== SMIM1 – Small integral membrane protein 1 (Vel blood group) in Sus scrofa [A0A287A3R5] ==

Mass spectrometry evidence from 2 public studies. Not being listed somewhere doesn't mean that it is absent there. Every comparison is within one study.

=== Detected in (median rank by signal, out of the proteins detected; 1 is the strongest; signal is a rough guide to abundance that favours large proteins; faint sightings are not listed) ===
• pancreatic ductal organoids; #5400 of 8300 (1 study)

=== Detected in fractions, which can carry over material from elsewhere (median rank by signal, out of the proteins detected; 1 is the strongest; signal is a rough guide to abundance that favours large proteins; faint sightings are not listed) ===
• gastric parietal cells, tubulovesicles; #330 of 2400 (1 study)
• gastric parietal cells, stimulation-associated vesicles; #670 of 2400 (1 study)